Title: Phosphorylation sites in mouse NIH3T3 fibroblasts expressing Erk1 R84H versus wild-type Erk1, one day after plating

Mouse NIH3T3 fibroblasts stably expressing the intrinsically active, transforming human Erk1 R84H mutant were compared with cells expressing wild-type human Erk1. Both were collected one day after plating from frozen stocks, a time when Erk phosphorylation is still transiently detectable in the mutant cells. Phosphopeptides were enriched on IMAC before label-free mass spectrometry.

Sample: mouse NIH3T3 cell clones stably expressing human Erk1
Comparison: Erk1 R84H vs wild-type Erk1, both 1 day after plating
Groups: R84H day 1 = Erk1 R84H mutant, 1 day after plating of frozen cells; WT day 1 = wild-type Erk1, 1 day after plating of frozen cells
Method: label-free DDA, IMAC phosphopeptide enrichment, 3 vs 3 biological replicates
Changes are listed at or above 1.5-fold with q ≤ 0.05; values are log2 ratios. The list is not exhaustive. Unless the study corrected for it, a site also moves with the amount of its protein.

Of 7536 phosphorylation sites tested, 1 was higher and none lower in “R84H day 1” than in “WT day 1”.

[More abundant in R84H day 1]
Splicing factor U2AF 35 kDa subunit (U2af1 S61) [Q9D883]: +3.8, 3/3 agree.

One site, U2af1 S61 on the small subunit of the U2 auxiliary splicing factor, passes the threshold, and it is higher in the mutant cells. The mutant cells were derived from transformed foci and the wild-type cells from a pool of resistant colonies, so differences may also reflect how the lines were derived.